CaDHerin family (cdh-10), Caenorhabditis elegans

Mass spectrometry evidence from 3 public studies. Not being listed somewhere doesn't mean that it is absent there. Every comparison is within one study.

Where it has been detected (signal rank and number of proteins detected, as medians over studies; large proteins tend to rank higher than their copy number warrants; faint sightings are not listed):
larva: #2100 of 3300 (1 study)
young adult: #3400 of 4900 (1 study)

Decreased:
whole L1 larvae of Caenorhabditis elegans (wild type N2) | UV-B (60 mJ/cm2, 6 h) vs mock treatment | 4.6× (n=5)
whole L1 larvae of Caenorhabditis elegans lin-52(n771) mutants | UV-B (60 mJ/cm2, 6 h) vs mock treatment | 11× (n=5)